Erbb2, Receptor tyrosine-protein kinase erbB-2, Rattus norvegicus

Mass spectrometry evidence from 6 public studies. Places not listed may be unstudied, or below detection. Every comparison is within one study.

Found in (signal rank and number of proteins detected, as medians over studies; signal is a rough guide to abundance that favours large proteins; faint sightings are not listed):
* primitive heart tube; no. 3000 of 7100 (1 study)
* R28 cells; no. 2400 of 4200 (1 study)
* prostate; no. 2400 of 3900 (1 study)
* glomerulus; no. 4000 of 6200 (1 study)

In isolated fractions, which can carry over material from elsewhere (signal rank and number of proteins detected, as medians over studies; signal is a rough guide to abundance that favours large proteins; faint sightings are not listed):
* L6 myoblasts, membranes; no. 1000 of 6200 (1 study)

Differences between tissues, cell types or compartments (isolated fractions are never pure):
* Rattus norvegicus | liver vs brain | 3× higher (n=8, technical repeats)